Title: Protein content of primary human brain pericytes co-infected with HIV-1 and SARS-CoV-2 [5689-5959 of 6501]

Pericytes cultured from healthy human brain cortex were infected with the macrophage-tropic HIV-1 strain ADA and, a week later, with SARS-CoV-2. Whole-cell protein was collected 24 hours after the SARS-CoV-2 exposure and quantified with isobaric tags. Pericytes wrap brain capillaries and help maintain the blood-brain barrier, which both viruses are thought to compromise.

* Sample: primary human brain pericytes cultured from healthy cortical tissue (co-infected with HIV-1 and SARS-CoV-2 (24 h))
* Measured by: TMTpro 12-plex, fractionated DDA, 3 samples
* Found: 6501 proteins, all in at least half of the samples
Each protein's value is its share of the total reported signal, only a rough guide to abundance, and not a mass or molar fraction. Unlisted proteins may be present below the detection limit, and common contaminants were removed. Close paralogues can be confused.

* ATG2A, Autophagy-related protein 2 homolog A | 4.1 ppm
* PLXNB1, Plexin-B1 | 4 ppm
* STAU2, Double-stranded RNA-binding protein Staufen homolog 2 | 4 ppm
* BLOC1S6, Biogenesis of lysosome-related organelles complex 1 subunit 6 | 4 ppm
* COQ7, NADPH-dependent 3-demethoxyubiquinone 3-hydroxylase, mitochondrial | 4 ppm
* MAST4, Microtubule-associated serine/threonine-protein kinase 4 | 4 ppm
* ANAPC4, Anaphase-promoting complex subunit 4 | 4 ppm
* LIMK1, LIM domain kinase 1 | 4 ppm
* MTMR12, Myotubularin-related protein 12 | 4 ppm
* EPG5, Ectopic P granules protein 5 homolog | 4 ppm
* GRAMD2B, GRAM domain-containing protein 2B | 4 ppm
* FBH1, F-box DNA helicase 1 | 4 ppm
* GPAM, Glycerol-3-phosphate acyltransferase 1, mitochondrial | 4 ppm
* AGPAT4, 1-acyl-sn-glycerol-3-phosphate acyltransferase delta | 4 ppm
* CEP350, Centrosome-associated protein 350 | 4 ppm
* MCC, Colorectal mutant cancer protein | 4 ppm
* KLF13, Krueppel-like factor 13 | 4 ppm
* RIOK1, Serine/threonine-protein kinase RIO1 | 4 ppm
* GLRX2, Glutaredoxin-2, mitochondrial | 4 ppm
* ZC3H12C, Probable ribonuclease ZC3H12C | 4 ppm
* CENPE, Centromere-associated protein E | 4 ppm
* CNOT6, CCR4-NOT transcription complex subunit 6 | 4 ppm
* ZNF609, Zinc finger protein 609 | 3.9 ppm
* SIN3B, Paired amphipathic helix protein Sin3b | 3.9 ppm
* SERGEF, Secretion-regulating guanine nucleotide exchange factor | 3.9 ppm
* RBMS3, RNA-binding motif, single-stranded-interacting protein 3 | 3.9 ppm
* DOCK8, Dedicator of cytokinesis protein 8 | 3.9 ppm
* MAF1, Repressor of RNA polymerase III transcription MAF1 homolog | 3.9 ppm
* RECK, Reversion-inducing cysteine-rich protein with Kazal motifs | 3.9 ppm
* JUN, Transcription factor Jun | 3.9 ppm
* UBTD2, Ubiquitin domain-containing protein 2 | 3.9 ppm
* SYS1, Protein SYS1 homolog | 3.9 ppm
* UBXN2B, UBX domain-containing protein 2B | 3.9 ppm
* CSPG4, Chondroitin sulfate proteoglycan 4 | 3.9 ppm
* SRPX2, Sushi repeat-containing protein SRPX2 | 3.9 ppm
* FASTKD1, FAST kinase domain-containing protein 1, mitochondrial | 3.9 ppm
* TOP3A, DNA topoisomerase 3-alpha | 3.9 ppm
* URB2, Unhealthy ribosome biogenesis protein 2 homolog | 3.9 ppm
* PCBP3, Poly(rC)-binding protein 3 | 3.9 ppm
* NSUN5, 28S rRNA (cytosine-C(5))-methyltransferase | 3.9 ppm
* MTA3, Metastasis-associated protein MTA3 | 3.9 ppm
* PKP1, Plakophilin-1 | 3.9 ppm
* MEIS2, Homeobox protein Meis2 | 3.9 ppm
* PPP4R3B, Serine/threonine-protein phosphatase 4 regulatory subunit 3B | 3.9 ppm
* PARG, Poly(ADP-ribose) glycohydrolase | 3.8 ppm
* HSD17B2, 17-beta-hydroxysteroid dehydrogenase type 2 | 3.8 ppm
* LRRC8C, Volume-regulated anion channel subunit LRRC8C | 3.8 ppm
* MANBA, Beta-mannosidase | 3.8 ppm
* CCDC102A, Coiled-coil domain-containing protein 102A | 3.8 ppm
* RSBN1L, Lysine-specific demethylase RSBN1L | 3.8 ppm
* UBR3, E3 ubiquitin-protein ligase UBR3 | 3.8 ppm
* SLC5A6, Sodium-dependent multivitamin transporter | 3.8 ppm
* RPAP1, RNA polymerase II-associated protein 1 | 3.8 ppm
* CDYL, Chromodomain Y-like protein | 3.8 ppm
* GGA2, ADP-ribosylation factor-binding protein GGA2 | 3.8 ppm
* EED, Polycomb protein EED | 3.8 ppm
* SHPK, Sedoheptulokinase | 3.8 ppm
* SLU7, Pre-mRNA-splicing factor SLU7 | 3.8 ppm
* ABAT, 4-aminobutyrate aminotransferase, mitochondrial | 3.8 ppm
* HSP90AA5P, Putative heat shock protein HSP 90-alpha A5 | 3.8 ppm
* PIGQ, Phosphatidylinositol N-acetylglucosaminyltransferase subunit Q | 3.8 ppm
* STK17B, Serine/threonine-protein kinase 17B | 3.8 ppm
* PPARG, Peroxisome proliferator-activated receptor gamma | 3.8 ppm
* ICAM2, Intercellular adhesion molecule 2 | 3.8 ppm
* AGAP3, Arf-GAP with GTPase, ANK repeat and PH domain-containing protein 3 | 3.8 ppm
* MAEA, E3 ubiquitin-protein transferase MAEA | 3.8 ppm
* OSGEPL1, tRNA N6-adenosine threonylcarbamoyltransferase, mitochondrial | 3.8 ppm
* IBTK, Inhibitor of Bruton tyrosine kinase | 3.8 ppm
* XYLT1, Xylosyltransferase 1 | 3.8 ppm
* ARRB1, Beta-arrestin-1 | 3.8 ppm
* MED23, Mediator of RNA polymerase II transcription subunit 23 | 3.8 ppm
* IFT22, Intraflagellar transport protein 22 homolog | 3.8 ppm
* OMA1, Metalloendopeptidase OMA1, mitochondrial | 3.8 ppm
* ABCB8, Mitochondrial potassium channel ATP-binding subunit | 3.8 ppm
* IKZF2, Zinc finger protein Helios | 3.7 ppm
* SH2B1, SH2B adapter protein 1 | 3.7 ppm
* SIRT5, NAD-dependent protein deacylase sirtuin-5, mitochondrial | 3.7 ppm
* ZKSCAN8, Zinc finger protein with KRAB and SCAN domains 8 | 3.7 ppm
* FXR2, RNA-binding protein FXR2 | 3.7 ppm
* KRIT1, Krev interaction trapped protein 1 | 3.7 ppm
* PXMP4, Peroxisomal membrane protein 4 | 3.7 ppm
* PUS3, tRNA pseudouridine(38/39) synthase | 3.7 ppm
* KCTD9, BTB/POZ domain-containing protein KCTD9 | 3.7 ppm
* MYH7B, Myosin-7B | 3.7 ppm
* GET4, Golgi to ER traffic protein 4 homolog | 3.7 ppm
* NSL1, Kinetochore-associated protein NSL1 homolog | 3.7 ppm
* DENND1A, DENN domain-containing protein 1A | 3.7 ppm
* TUBGCP6, Gamma-tubulin complex component 6 | 3.7 ppm
* MTRF1L, Peptide chain release factor 1-like, mitochondrial | 3.7 ppm
* CBFB, Core-binding factor subunit beta | 3.7 ppm
* BAK1, Bcl-2 homologous antagonist/killer | 3.7 ppm
* GNA15, Guanine nucleotide-binding protein subunit alpha-15 | 3.7 ppm
* XAF1, XIAP-associated factor 1 | 3.7 ppm
* NAALAD2, N-acetylated-alpha-linked acidic dipeptidase 2 | 3.7 ppm
* THAP11, THAP domain-containing protein 11 | 3.7 ppm
* YJU2, Splicing factor YJU2 | 3.7 ppm
* PHYKPL, 5-phosphohydroxy-L-lysine phospho-lyase | 3.7 ppm
* EBAG9, Receptor-binding cancer antigen expressed on SiSo cells | 3.7 ppm
* EPHB6, Ephrin type-B receptor 6 | 3.7 ppm
* KLHL42, Kelch-like protein 42 | 3.7 ppm
* MYH1, Myosin-1 | 3.7 ppm
* CGAS, Cyclic GMP-AMP synthase | 3.7 ppm
* NKIRAS2, NF-kappa-B inhibitor-interacting Ras-like protein 2 | 3.7 ppm
* DNAJC30, DnaJ homolog subfamily C member 30, mitochondrial | 3.6 ppm
* FAM20C, Extracellular serine/threonine protein kinase FAM20C | 3.6 ppm
* NAAA, N-acylethanolamine-hydrolyzing acid amidase | 3.6 ppm
* ATG2B, Autophagy-related protein 2 homolog B | 3.6 ppm
* RBSN, Rabenosyn-5 | 3.6 ppm
* QPCTL, Glutaminyl-peptide cyclotransferase-like protein | 3.6 ppm
* ATP9A, Probable phospholipid-transporting ATPase IIA | 3.6 ppm
* CLASRP, CLK4-associating serine/arginine rich protein | 3.6 ppm
* CLK3, Dual specificity protein kinase CLK3 | 3.6 ppm
* TAF4, Transcription initiation factor TFIID subunit 4 | 3.6 ppm
* OARD1, ADP-ribose glycohydrolase OARD1 | 3.6 ppm
* TLE3, Transducin-like enhancer protein 3 | 3.6 ppm
* DIXDC1, Dixin | 3.6 ppm
* ZNF512B, Zinc finger protein 512B | 3.6 ppm
* CNTRL, Centriolin | 3.6 ppm
* FAM8A1, Protein FAM8A1 | 3.6 ppm
* TFPT, TCF3 fusion partner | 3.6 ppm
* AHR, Aryl hydrocarbon receptor | 3.6 ppm
* RYBP, RING1 and YY1-binding protein | 3.6 ppm
* AKAP7, A-kinase anchor protein 7 isoform gamma | 3.6 ppm
* GEMIN4, Gem-associated protein 4 | 3.6 ppm
* PLAT, Tissue-type plasminogen activator | 3.6 ppm
* HLCS, Biotin--protein ligase | 3.6 ppm
* IGFBP6, Insulin-like growth factor-binding protein 6 | 3.6 ppm
* APOBEC3F, DNA dC->dU-editing enzyme APOBEC-3F | 3.6 ppm
* GEMIN8, Gem-associated protein 8 | 3.6 ppm
* TFCP2, Alpha-globin transcription factor CP2 | 3.5 ppm
* TMEM115, Transmembrane protein 115 | 3.5 ppm
* RWDD2B, RWD domain-containing protein 2B | 3.5 ppm
* ERCC6L, DNA excision repair protein ERCC-6-like | 3.5 ppm
* MAP9, Microtubule-associated protein 9 | 3.5 ppm
* AKT3, RAC-gamma serine/threonine-protein kinase | 3.5 ppm
* CRLF3, Cytokine receptor-like factor 3 | 3.5 ppm
* IL4I1, L-amino-acid oxidase | 3.5 ppm
* MITD1, MIT domain-containing protein 1 | 3.5 ppm
* GAMT, Guanidinoacetate N-methyltransferase | 3.5 ppm
* OBSL1, Obscurin-like protein 1 | 3.5 ppm
* RCC1L, RCC1-like G exchanging factor-like protein | 3.5 ppm
* ENTPD5, Nucleoside diphosphate phosphatase ENTPD5 | 3.5 ppm
* RALGPS2, Ras-specific guanine nucleotide-releasing factor RalGPS2 | 3.5 ppm
* CARD6, Caspase recruitment domain-containing protein 6 | 3.5 ppm
* CHST12, Carbohydrate sulfotransferase 12 | 3.5 ppm
* LPIN2, Phosphatidate phosphatase LPIN2 | 3.5 ppm
* RTP4, Receptor-transporting protein 4 | 3.5 ppm
* LTBP1, Latent-transforming growth factor beta-binding protein 1 | 3.5 ppm
* EIF1, Eukaryotic translation initiation factor 1 | 3.4 ppm
* BBS9, Protein PTHB1 | 3.4 ppm
* SLC38A2, Sodium-coupled neutral amino acid symporter 2 | 3.4 ppm
* GPAT4, Glycerol-3-phosphate acyltransferase 4 | 3.4 ppm
* SUPT7L, STAGA complex 65 subunit gamma | 3.4 ppm
* MRTFA, Myocardin-related transcription factor A | 3.4 ppm
* VAMP2, Vesicle-associated membrane protein 2 | 3.4 ppm
* PDK1, [Pyruvate dehydrogenase (acetyl-transferring)] kinase isozyme 1, mitochondrial | 3.4 ppm
* GNA14, Guanine nucleotide-binding protein subunit alpha-14 | 3.4 ppm
* TRIM59, Tripartite motif-containing protein 59 | 3.4 ppm
* FAM210A, Protein FAM210A | 3.4 ppm
* KIF21A, Kinesin-like protein KIF21A | 3.4 ppm
* TMEM184C, Transmembrane protein 184C | 3.4 ppm
* BIRC2, Baculoviral IAP repeat-containing protein 2 | 3.4 ppm
* HEXIM2, Protein HEXIM2 | 3.4 ppm
* AFG2B, ATPase family gene 2 protein homolog B | 3.4 ppm
* RAB6C, Ras-related protein Rab-6C | 3.4 ppm
* USP35, Ubiquitin carboxyl-terminal hydrolase 35 | 3.4 ppm
* SFXN5, Sideroflexin-5 | 3.4 ppm
* VARS2, Valine--tRNA ligase, mitochondrial | 3.4 ppm
* SUGCT, Succinyl-CoA:glutarate CoA-transferase | 3.4 ppm
* MAP2K7, Dual specificity mitogen-activated protein kinase kinase 7 | 3.4 ppm
* ZNF668, Zinc finger protein 668 | 3.4 ppm
* PCDHGB5, Protocadherin gamma-B5 | 3.4 ppm
* TEFM, Transcription elongation factor, mitochondrial | 3.4 ppm
* RANBP10, Ran-binding protein 10 | 3.3 ppm
* SNAPIN, SNARE-associated protein Snapin | 3.3 ppm
* PIBF1, Progesterone-induced-blocking factor 1 | 3.3 ppm
* TSEN54, tRNA-splicing endonuclease subunit Sen54 | 3.3 ppm
* PCLO, Protein piccolo | 3.3 ppm
* ALG11, GDP-Man:Man(3)GlcNAc(2)-PP-Dol alpha-1,2-mannosyltransferase | 3.3 ppm
* ANGEL1, Protein angel homolog 1 | 3.3 ppm
* METTL9, Protein-L-histidine N-pros-methyltransferase | 3.3 ppm
* TMEM65, Transmembrane protein 65 | 3.3 ppm
* ADCY3, Adenylate cyclase type 3 | 3.3 ppm
* PTRH1, Peptidyl-tRNA hydrolase | 3.3 ppm
* ZNF687, Zinc finger protein 687 | 3.3 ppm
* THBS2, Thrombospondin-2 | 3.3 ppm
* ZNF185, Zinc finger protein 185 | 3.3 ppm
* RASA1, Ras GTPase-activating protein 1 | 3.3 ppm
* RSAD2, S-adenosylmethionine-dependent nucleotide dehydratase RSAD2 | 3.3 ppm
* ARV1, Protein ARV1 | 3.3 ppm
* RALGAPA1, Ral GTPase-activating protein subunit alpha-1 | 3.3 ppm
* TONSL, Tonsoku-like protein | 3.3 ppm
* PPP1R37, Protein phosphatase 1 regulatory subunit 37 | 3.3 ppm
* POLR2D, DNA-directed RNA polymerase II subunit RPB4 | 3.3 ppm
* REEP4, Receptor expression-enhancing protein 4 | 3.3 ppm
* USP28, Ubiquitin carboxyl-terminal hydrolase 28 | 3.3 ppm
* ZNF292, Zinc finger protein 292 | 3.3 ppm
* H2BC1, Histone H2B type 1-A | 3.3 ppm
* BRD9, Bromodomain-containing protein 9 | 3.3 ppm
* FAM161A, Protein FAM161A | 3.3 ppm
* PKP4, Plakophilin-4 | 3.3 ppm
* C6orf47, Uncharacterized protein C6orf47 | 3.3 ppm
* STEEP1, STING ER exit protein | 3.3 ppm
* AMDHD2, N-acetylglucosamine-6-phosphate deacetylase | 3.2 ppm
* AMOTL1, Angiomotin-like protein 1 | 3.2 ppm
* ISG20, Interferon-stimulated gene 20 kDa protein | 3.2 ppm
* TPRKB, EKC/KEOPS complex subunit TPRKB | 3.2 ppm
* TANC2, Protein TANC2 | 3.2 ppm
* METTL15, 12S rRNA N(4)-cytidine methyltransferase METTL15 | 3.2 ppm
* WBP4, WW domain-binding protein 4 | 3.2 ppm
* MSANTD2, Myb/SANT-like DNA-binding domain-containing protein 2 | 3.2 ppm
* SLC25A40, Mitochondrial glutathione transporter SLC25A40 | 3.2 ppm
* C2CD2L, Phospholipid transfer protein C2CD2L | 3.2 ppm
* HDAC4, Histone deacetylase 4 | 3.2 ppm
* CCNA2, Cyclin-A2 | 3.2 ppm
* SCG2, Secretogranin-2 | 3.2 ppm
* TAF12, Transcription initiation factor TFIID subunit 12 | 3.2 ppm
* TUT1, Speckle targeted PIP5K1A-regulated poly(A) polymerase | 3.2 ppm
* PAFAH2, Platelet-activating factor acetylhydrolase 2, cytoplasmic | 3.2 ppm
* TRAF1, TNF receptor-associated factor 1 | 3.2 ppm
* CHSY3, Chondroitin sulfate synthase 3 | 3.2 ppm
* NCOA3, Nuclear receptor coactivator 3 | 3.1 ppm
* CCNH, Cyclin-H | 3.1 ppm
* CA4, Carbonic anhydrase 4 | 3.1 ppm
* ZFAND3, AN1-type zinc finger protein 3 | 3.1 ppm
* RAPGEF2, Rap guanine nucleotide exchange factor 2 | 3.1 ppm
* SELENOT, Thioredoxin reductase-like selenoprotein T | 3.1 ppm
* A4GALT, Lactosylceramide 4-alpha-galactosyltransferase | 3.1 ppm
* TMEM177, Transmembrane protein 177 | 3.1 ppm
* RGS20, Regulator of G-protein signaling 20 | 3.1 ppm
* CYTH2, Cytohesin-2 | 3.1 ppm
* PHF8, Histone lysine demethylase PHF8 | 3.1 ppm
* EPPK1, Epiplakin | 3.1 ppm
* ABCC8, ATP-binding cassette sub-family C member 8 | 3 ppm
* SLC25A36, Solute carrier family 25 member 36 | 3 ppm
* CEP112, Centrosomal protein of 112 kDa | 3 ppm
* IQSEC2, IQ motif and SEC7 domain-containing protein 2 | 3 ppm
* PMS1, PMS1 protein homolog 1 | 3 ppm
* SMYD3, Histone-lysine N-methyltransferase SMYD3 | 3 ppm
* R3HDM1, R3H domain-containing protein 1 | 3 ppm
* SNX16, Sorting nexin-16 | 3 ppm
* NIN, Ninein | 3 ppm
* ZMYM2, Zinc finger MYM-type protein 2 | 3 ppm
* MTFP1, Mitochondrial fission process protein 1 | 3 ppm
* NLK, Serine/threonine-protein kinase NLK | 3 ppm
* DOCK6, Dedicator of cytokinesis protein 6 | 3 ppm
* RFX1, MHC class II regulatory factor RFX1 | 3 ppm
* WDTC1, WD and tetratricopeptide repeats protein 1 | 3 ppm
* BCAT1, Branched-chain-amino-acid aminotransferase, cytosolic | 3 ppm
* L1CAM, Neural cell adhesion molecule L1 | 3 ppm
* PCDHGB4, Protocadherin gamma-B4 | 3 ppm
* MIGA1, Mitoguardin 1 | 3 ppm
* TK2, Thymidine kinase 2, mitochondrial | 2.9 ppm
* EHD3, EH domain-containing protein 3 | 2.9 ppm
* KNOP1, Lysine-rich nucleolar protein 1 | 2.9 ppm
* POTEI, POTE ankyrin domain family member I | 2.9 ppm
* SAMD8, Sphingomyelin synthase-related protein 1 | 2.9 ppm
* NARF, Nuclear prelamin A recognition factor | 2.9 ppm
* INPP4A, Inositol polyphosphate-4-phosphatase type I A | 2.9 ppm
* LIX1L, LIX1-like protein | 2.9 ppm
* TOP3B, DNA topoisomerase 3-beta-1 | 2.9 ppm
* TRAPPC2B, Trafficking protein particle complex subunit 2B | 2.9 ppm
* MPDU1, Mannose-P-dolichol utilization defect 1 protein | 2.9 ppm
* GALNT4, Polypeptide N-acetylgalactosaminyltransferase 4 | 2.9 ppm
* RAD9A, Cell cycle checkpoint control protein RAD9A | 2.9 ppm
* DPP8, Dipeptidyl peptidase 8 | 2.9 ppm
* ASB6, Ankyrin repeat and SOCS box protein 6 | 2.9 ppm
* IL17RA, Interleukin-17 receptor A | 2.9 ppm
* DNAH5, Dynein axonemal heavy chain 5 | 2.8 ppm
* TMEM135, Transmembrane protein 135 | 2.8 ppm
* NDEL1, Nuclear distribution protein nudE-like 1 | 2.8 ppm